Title: Eggerthella lenta AB8n2 spent medium versus uninoculated defined medium with 10 mM acetate

Strain AB8n2 of the gut Actinobacterium Eggerthella lenta was cultured anaerobically in defined EDM1 medium containing 10 mM acetate. Its supernatant at 50 h was compared with uninoculated medium, by HILIC LC-MS in negative mode. The organism does not use sugars; it assimilates acetate and derives ATP from arginine through citrulline and ornithine.

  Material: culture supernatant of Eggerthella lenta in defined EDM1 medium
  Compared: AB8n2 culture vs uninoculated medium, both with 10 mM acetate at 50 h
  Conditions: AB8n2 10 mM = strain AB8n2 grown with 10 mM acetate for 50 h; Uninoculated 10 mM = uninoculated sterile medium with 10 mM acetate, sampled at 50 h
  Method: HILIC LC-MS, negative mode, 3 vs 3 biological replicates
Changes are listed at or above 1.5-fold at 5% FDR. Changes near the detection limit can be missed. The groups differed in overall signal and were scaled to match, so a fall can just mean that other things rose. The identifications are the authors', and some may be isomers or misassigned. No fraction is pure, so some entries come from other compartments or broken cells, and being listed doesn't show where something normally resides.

Of 58 compounds compared, 18 were higher and 4 lower in “AB8n2 10 mM” than in “Uninoculated 10 mM”.

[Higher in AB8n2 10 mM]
Glutamine: 44-fold, 3/3 agree; Ornithine: 26-fold, 3/3 agree; Indoleacetic acid: 22-fold, 3/3 agree; Thymidine: 22-fold, 3/3 agree; Orotic acid: 11-fold, 3/3 agree; Citrulline: 11-fold, 3/3 agree; Threonic acid: 9.6-fold, 3/3 agree; N-Acetylornithine: 7.2-fold, 3/3 agree; N-Acetyltryptophan: 5-fold, 3/3 agree; Leucinic acid: 4.9-fold, 3/3 agree; Glutamic acid: 4.9-fold, 3/3 agree; 4,6-Dihydroxypyrimidine: 4.7-fold, 3/3 agree; Phenyllactic acid: 4.3-fold, 3/3 agree; Malonic acid: 3.5-fold, 3/3 agree; Lysine: 3.3-fold, 3/3 agree; Indolelactic acid: 2.1-fold, 3/3 agree.

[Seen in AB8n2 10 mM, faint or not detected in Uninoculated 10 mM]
Uridine: 3/3 replicates; Inosine: 3/3 replicates.

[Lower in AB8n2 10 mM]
Pro-Arg: 82-fold, 3/3 agree; Ile-Arg: 42-fold, 2/2 agree; Pantothenic acid: 10-fold, 3/3 agree; Arginine: 6.2-fold, 3/3 agree.

Arginine and its dipeptides Pro-Arg and Ile-Arg decreased, while ornithine and citrulline increased, consistent with arginine catabolism. Pantothenic acid decreased. Thymidine, uridine and orotic acid were released, and uridine and inosine were not detected in the sterile medium.